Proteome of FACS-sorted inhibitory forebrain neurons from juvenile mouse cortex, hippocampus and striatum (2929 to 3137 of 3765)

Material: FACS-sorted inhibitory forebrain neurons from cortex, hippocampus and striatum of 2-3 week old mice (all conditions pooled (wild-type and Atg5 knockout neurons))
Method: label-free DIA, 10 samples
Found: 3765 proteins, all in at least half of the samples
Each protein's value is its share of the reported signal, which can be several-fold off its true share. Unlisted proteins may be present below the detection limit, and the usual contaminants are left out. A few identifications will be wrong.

| symbol | name | share (ppm) | found in |
| --- | --- | --- | --- |
| Rabep1 | Rab GTPase-binding effector protein 1 | 12 | 9/10 |
| Mtr | Methionine synthase | 12 | 9/10 |
| Actr5 | Actin-related protein 5 | 12 | 9/10 |
| Brd7 | Bromodomain-containing protein 7 | 12 | 9/10 |
| Pdzd8 | PDZ domain-containing protein 8 | 12 | 9/10 |
| Wac | WW domain-containing adapter protein with coiled-coil | 12 | 9/10 |
| Dusp3 | Dual specificity protein phosphatase 3 | 12 | 6/10 |
| Otud4 | OTU domain-containing protein 4 | 12 | 9/10 |
| Arhgap45 | Rho GTPase-activating protein 45 | 12 | 8/10 |
| Zfp37 | Zinc finger protein 37 | 12 | 9/10 |
| Wdr74 | WD repeat-containing protein 74 | 12 | 10/10 |
| Taok2 | Serine/threonine-protein kinase TAO2 | 12 | 9/10 |
| Gtf2e2 | General transcription factor IIE subunit 2 | 12 | 10/10 |
| Ephx1 | Epoxide hydrolase 1 | 12 | 9/10 |
| Impdh1 | Inosine-5'-monophosphate dehydrogenase 1 | 12 | 10/10 |
| Phactr4 | Phosphatase and actin regulator 4 | 12 | 8/10 |
| Trappc12 | Trafficking protein particle complex subunit 12 | 12 | 8/10 |
| Pik3ap1 | Phosphoinositide 3-kinase adapter protein 1 | 12 | 8/10 |
| Brms1l | Breast cancer metastasis-suppressor 1-like protein | 12 | 9/10 |
| Rab8a | Ras-related protein Rab-8A | 12 | 10/10 |
| Ogfr | Opioid growth factor receptor | 12 | 9/10 |
| Mmaa | Methylmalonic aciduria type A homolog, mitochondrial | 12 | 10/10 |
| Renbp | N-acylglucosamine 2-epimerase | 12 | 7/10 |
| Mtss1 | Protein MTSS 1 | 12 | 10/10 |
| Galm | Galactose mutarotase | 12 | 8/10 |
| Tjp2 | Tight junction protein 2 | 12 | 9/10 |
| Slc12a9 | Solute carrier family 12 member 9 | 12 | 6/10 |
| Ptrhd1 | Putative peptidyl-tRNA hydrolase PTRHD1 | 12 | 9/10 |
| Tsc22d1 | TSC22 domain family protein 1 | 12 | 7/10 |
| Raf1 | RAF proto-oncogene serine/threonine-protein kinase | 12 | 9/10 |
| Foxk2 | Forkhead box protein K2 | 12 | 9/10 |
| Aff4 | AF4/FMR2 family member 4 | 12 | 9/10 |
| Sin3b | Paired amphipathic helix protein Sin3b | 11 | 9/10 |
| Dlg1 | Disks large homolog 1 | 11 | 7/10 |
| Vps39 | Vam6/Vps39-like protein | 11 | 9/10 |
| Fbxl20 | F-box/LRR-repeat protein 20 | 11 | 9/10 |
| Lgals1 | Galectin-1 | 11 | 10/10 |
| Amer2 | APC membrane recruitment protein 2 | 11 | 9/10 |
| Stat5a/Stat5b | Signal transducer and activator of transcription 5A | 11 | 9/10 |
| Clstn1 | Calsyntenin-1 | 11 | 8/10 |
| Rap1gap | Rap1 GTPase-activating protein 1 | 11 | 10/10 |
| Pdpr | Pyruvate dehydrogenase phosphatase regulatory subunit, mitochondrial | 11 | 9/10 |
| Rbm28 | RNA-binding protein 28 | 11 | 9/10 |
| Clgn | Calmegin | 11 | 9/10 |
| Acyp2 | Acylphosphatase-2 | 11 | 9/10 |
| Smg8 | Nonsense-mediated mRNA decay factor SMG8 | 11 | 8/10 |
| Os9 | Protein OS-9 | 11 | 10/10 |
| Clcc1 | Chloride channel CLIC-like protein 1 | 11 | 9/10 |
| Atf2 | Cyclic AMP-dependent transcription factor ATF-2 | 11 | 6/10 |
| Itpr1 | Inositol 1,4,5-trisphosphate-gated calcium channel ITPR1 | 11 | 9/10 |
| Galnt1 | Polypeptide N-acetylgalactosaminyltransferase 1 | 11 | 9/10 |
| Odr4 | Protein odr-4 homolog | 11 | 10/10 |
| Ppm1e | Protein phosphatase 1E | 11 | 9/10 |
| Sec23b | Protein transport protein Sec23B | 11 | 9/10 |
| Arg1 | Arginase-1 | 11 | 9/10 |
| Sos1 | Son of sevenless homolog 1 | 11 | 8/10 |
| Kmt5b | Histone-lysine N-methyltransferase KMT5B | 11 | 9/10 |
| Cyth2 | Cytohesin-2 | 11 | 9/10 |
| Magi1 | Membrane-associated guanylate kinase, WW and PDZ domain-containing protein 1 | 11 | 8/10 |
| Dst | Dystonin | 11 | 8/10 |
| Mef2c | Myocyte-specific enhancer factor 2C | 11 | 8/10 |
| Aplf | Aprataxin and PNK-like factor | 11 | 9/10 |
| Il16 | Pro-interleukin-16 | 11 | 7/10 |
| Bcas3 | BCAS3 microtubule associated cell migration factor | 11 | 10/10 |
| Man2a2 | Alpha-mannosidase 2x | 11 | 9/10 |
| Setd3 | Actin-histidine N-methyltransferase | 11 | 8/10 |
| Golga4 | Golgin subfamily A member 4 | 11 | 10/10 |
| Arhgap12 | Rho GTPase-activating protein 12 | 11 | 9/10 |
| Aaas | Aladin | 11 | 9/10 |
| Uprt | Uracil phosphoribosyltransferase homolog | 11 | 9/10 |
| Nudt9 | ADP-ribose pyrophosphatase, mitochondrial | 11 | 5/10 |
| Alad | Delta-aminolevulinic acid dehydratase | 11 | 10/10 |
| Cbx4 | E3 SUMO-protein ligase CBX4 | 11 | 10/10 |
| Dimt1 | Dimethyladenosine transferase | 11 | 10/10 |
| Prim1 | DNA primase small subunit | 11 | 10/10 |
| Cdk13 | Cyclin-dependent kinase 13 | 11 | 9/10 |
| Slx9 | Ribosome biogenesis protein SLX9 homolog | 11 | 9/10 |
| Znf24 | Zinc finger protein 24 | 11 | 9/10 |
| Washc1 | WASH complex subunit 1 | 11 | 9/10 |
| Ercc1 | DNA excision repair protein ERCC-1 | 11 | 9/10 |
| Gria1 | Glutamate receptor 1 | 11 | 10/10 |
| Kifap3 | Kinesin-associated protein 3 | 11 | 9/10 |
| Cutc | Copper homeostasis protein cutC homolog | 11 | 6/10 |
| Uros | Uroporphyrinogen-III synthase | 11 | 9/10 |
| Abcd1 | ATP-binding cassette sub-family D member 1 | 11 | 8/10 |
| Acy1 | Aminoacylase-1 | 11 | 8/10 |
| Spcs3 | Signal peptidase complex subunit 3 | 11 | 8/10 |
| Synrg | Synergin gamma | 11 | 10/10 |
| Poldip2 | Polymerase delta-interacting protein 2 | 11 | 8/10 |
| Cog1 | Conserved oligomeric Golgi complex subunit 1 | 11 | 8/10 |
| Fchsd2 | F-BAR and double SH3 domains protein 2 | 11 | 8/10 |
| Gorasp2 | Golgi reassembly-stacking protein 2 | 11 | 9/10 |
| Ptpn12 | Tyrosine-protein phosphatase non-receptor type 12 | 11 | 9/10 |
| Casp6 | Caspase-6 | 11 | 8/10 |
| Dmxl2 | DmX-like protein 2 | 11 | 9/10 |
| Tbl3 | Transducin beta-like protein 3 | 11 | 9/10 |
| Akr7a2 | Aflatoxin B1 aldehyde reductase member 2 | 11 | 10/10 |
| Creld2 | Protein disulfide isomerase Creld2 | 11 | 9/10 |
| Ccdc9 | Coiled-coil domain-containing protein 9 | 10 | 9/10 |
| Sfswap | Splicing factor, suppressor of white-apricot homolog | 10 | 9/10 |
| Edc3 | Enhancer of mRNA-decapping protein 3 | 10 | 8/10 |
| Ncoa3 | Nuclear receptor coactivator 3 | 10 | 9/10 |
| Scrib | Protein scribble homolog | 10 | 10/10 |
| Map2k1 | Dual specificity mitogen-activated protein kinase kinase 1 | 10 | 8/10 |
| Ube3c | Ubiquitin-protein ligase E3C | 10 | 9/10 |
| Nr2f2/Nr2f1 | COUP transcription factor 2 | 10 | 9/10 |
| Serpinh1 | Serpin H1 | 10 | 8/10 |
| Mtmr3 | Phosphatidylinositol-3,5-bisphosphate 3-phosphatase MTMR3 | 10 | 9/10 |
| Mrpl19 | Large ribosomal subunit protein bL19m | 10 | 10/10 |
| Ppp1r12c | Protein phosphatase 1 regulatory subunit 12C | 10 | 9/10 |
| Dhrs13 | Dehydrogenase/reductase SDR family member 13 | 10 | 10/10 |
| Myo1e/Myo1f | Unconventional myosin-Ie | 10 | 8/10 |
| Golm1 | Golgi membrane protein 1 | 10 | 8/10 |
| Scrn3 | Secernin-3 | 10 | 8/10 |
| Far1 | Fatty acyl-CoA reductase 1 | 10 | 9/10 |
| Pla2g4a | Cytosolic phospholipase A2 | 10 | 7/10 |
| Top3b | DNA topoisomerase 3-beta-1 | 10 | 10/10 |
| Rock1 | Rho-associated protein kinase 1 | 10 | 9/10 |
| Adam10 | Disintegrin and metalloproteinase domain-containing protein 10 | 10 | 8/10 |
| Smad1/Smad5 | Mothers against decapentaplegic homolog 1 | 10 | 8/10 |
| Ttc3 | E3 ubiquitin-protein ligase TTC3 | 10 | 8/10 |
| Sh3bp4 | SH3 domain-binding protein 4 | 10 | 10/10 |
| Slc6a17 | Sodium-dependent neutral amino acid transporter SLC6A17 | 10 | 8/10 |
| Sorbs1 | Sorbin and SH3 domain-containing protein 1 | 10 | 9/10 |
| Nav3 | Neuron navigator 3 | 10 | 8/10 |
| Rhog | Rho-related GTP-binding protein RhoG | 10 | 8/10 |
| Gbe1 | 1,4-alpha-glucan-branching enzyme | 10 | 9/10 |
| Tmcc1 | Transmembrane and coiled-coil domains protein 1 | 10 | 10/10 |
| Lsg1 | Large subunit GTPase 1 homolog | 10 | 9/10 |
| Asl | Argininosuccinate lyase | 10 | 9/10 |
| Oxr1 | Oxidation resistance protein 1 | 10 | 8/10 |
| Cebpz | CCAAT/enhancer-binding protein zeta | 10 | 10/10 |
| Nle1 | Notchless protein homolog 1 | 10 | 10/10 |
| Ddx56 | Probable ATP-dependent RNA helicase DDX56 | 10 | 9/10 |
| Mrpl2 | Large ribosomal subunit protein uL2m | 10 | 9/10 |
| Cbr4 | 3-oxoacyl-[acyl-carrier-protein] reductase | 10 | 9/10 |
| Arid4a | AT-rich interactive domain-containing protein 4A | 10 | 10/10 |
| Dip2a | Disco-interacting protein 2 homolog A | 10 | 9/10 |
| Scamp1 | Secretory carrier-associated membrane protein 1 | 10 | 9/10 |
| Znf385a | Zinc finger protein 385A | 10 | 8/10 |
| Brd9 | Bromodomain-containing protein 9 | 9.8 | 8/10 |
| Phf23 | PHD finger protein 23 | 9.8 | 8/10 |
| Shprh | E3 ubiquitin-protein ligase SHPRH | 9.8 | 9/10 |
| Trmt1 | tRNA (guanine(26)-N(2))-dimethyltransferase | 9.8 | 10/10 |
| Vamp8 | Vesicle-associated membrane protein 8 | 9.8 | 8/10 |
| Ech1 | Delta(3,5)-Delta(2,4)-dienoyl-CoA isomerase, mitochondrial | 9.8 | 9/10 |
| Rabgap1 | Rab GTPase-activating protein 1 | 9.8 | 9/10 |
| Nup58 | Nucleoporin p58/p45 | 9.8 | 7/10 |
| Mafg | Transcription factor MafG | 9.8 | 9/10 |
| Madd | MAP kinase-activating death domain protein | 9.7 | 8/10 |
| Smc5 | Structural maintenance of chromosomes protein 5 | 9.7 | 9/10 |
| Fut11 | GDP-fucose protein O-fucosyltransferase 4 | 9.7 | 10/10 |
| Tut7 | Terminal uridylyltransferase 7 | 9.6 | 10/10 |
| Pigu | GPI-anchor transamidase component PIGU | 9.6 | 8/10 |
| Lsp1 | Lymphocyte-specific protein 1 | 9.6 | 8/10 |
| Mtmr1 | Phosphatidylinositol-3-phosphate phosphatase MTMR1 | 9.6 | 9/10 |
| Ttc38 | Tetratricopeptide repeat protein 38 | 9.6 | 8/10 |
| Emsy | BRCA2-interacting transcriptional repressor EMSY | 9.6 | 8/10 |
| Wfs1 | Wolframin | 9.5 | 9/10 |
| Prr12 | Proline-rich protein 12 | 9.5 | 9/10 |
| Slc25a18 | Mitochondrial glutamate carrier 2 | 9.5 | 10/10 |
| Homer3 | Homer protein homolog 3 | 9.5 | 7/10 |
| Mrpl11 | Large ribosomal subunit protein uL11m | 9.4 | 9/10 |
| Pald1 | Paladin | 9.4 | 8/10 |
| Aspscr1 | Tether containing UBX domain for GLUT4 | 9.4 | 8/10 |
| Ints12 | Integrator complex subunit 12 | 9.4 | 10/10 |
| Rufy1 | RUN and FYVE domain-containing protein 1 | 9.3 | 8/10 |
| Ugdh | UDP-glucose 6-dehydrogenase | 9.3 | 8/10 |
| Gad1 | Glutamate decarboxylase 1 | 9.3 | 7/10 |
| Ncoa1 | Nuclear receptor coactivator 1 | 9.3 | 9/10 |
| Atp2c1 | Calcium-transporting ATPase type 2C member 1 | 9.3 | 8/10 |
| Kmt2a | Histone-lysine N-methyltransferase 2A | 9.3 | 9/10 |
| Ate1 | Arginyl-tRNA--protein transferase 1 | 9.3 | 9/10 |
| Znf280c | Zinc finger protein 280C | 9.3 | 8/10 |
| Gng2 | Guanine nucleotide-binding protein G(I)/G(S)/G(O) subunit gamma-2 | 9.3 | 6/10 |
| Dnajc6 | Auxilin | 9.3 | 9/10 |
| Pum1 | Pumilio homolog 1 | 9.3 | 9/10 |
| Phactr1 | Phosphatase and actin regulator 1 | 9.2 | 8/10 |
| Zeb1 | Zinc finger E-box-binding homeobox 1 | 9.2 | 8/10 |
| Kdm2a | Lysine-specific demethylase 2A | 9.2 | 10/10 |
| Ube2j1 | Ubiquitin-conjugating enzyme E2 J1 | 9.1 | 9/10 |
| Pnpla8 | Calcium-independent phospholipase A2-gamma | 9.1 | 10/10 |
| Krt19 | Keratin, type I cytoskeletal 19 | 9.1 | 5/10 |
| Fam50a | Protein FAM50A | 9.1 | 7/10 |
| Tbc1d24 | TBC1 domain family member 24 | 9.1 | 8/10 |
| Tasor | Protein TASOR | 9.1 | 8/10 |
| Pes1 | Pescadillo homolog | 9 | 9/10 |
| Vps4b | Vacuolar protein sorting-associated protein 4B | 9 | 6/10 |
| Msl2 | E3 ubiquitin-protein ligase MSL2 | 9 | 8/10 |
| Ppp1r12b | Protein phosphatase 1 regulatory subunit 12B | 9 | 8/10 |
| Taf12 | Transcription initiation factor TFIID subunit 12 | 9 | 7/10 |
| LRWD1 | Leucine-rich repeat and WD repeat-containing protein 1 | 8.9 | 9/10 |
| Mpp1 | 55 kDa erythrocyte membrane protein | 8.9 | 7/10 |
| Bpgm | Bisphosphoglycerate mutase | 8.9 | 8/10 |
| Prkcd | Protein kinase C delta type | 8.9 | 8/10 |
| Cyth4 | Cytohesin-4 | 8.9 | 6/10 |
| Dhfr | Dihydrofolate reductase | 8.8 | 7/10 |
| Grpel1 | GrpE protein homolog 1, mitochondrial | 8.8 | 8/10 |
| Ank3 | Ankyrin-3 | 8.8 | 9/10 |
| Ggct | Gamma-glutamylcyclotransferase | 8.8 | 9/10 |
| Brd8 | Bromodomain-containing protein 8 | 8.7 | 8/10 |
| Arhgef40 | Rho guanine nucleotide exchange factor 40 | 8.7 | 8/10 |
| Syt6 | Synaptotagmin-6 | 8.7 | 10/10 |
| Q9D937 | Uncharacterized protein C11orf98 homolog | 8.7 | 9/10 |
| Thoc7 | THO complex subunit 7 homolog | 8.7 | 10/10 |
| Ngly1 | Peptide-N(4)-(N-acetyl-beta-glucosaminyl)asparagine amidase | 8.7 | 9/10 |
| Plod3 | Multifunctional procollagen lysine hydroxylase and glycosyltransferase LH3 | 8.6 | 8/10 |
| Adprs | ADP-ribosylhydrolase ARH3 | 8.6 | 8/10 |
| Abhd6 | Monoacylglycerol lipase ABHD6 | 8.6 | 9/10 |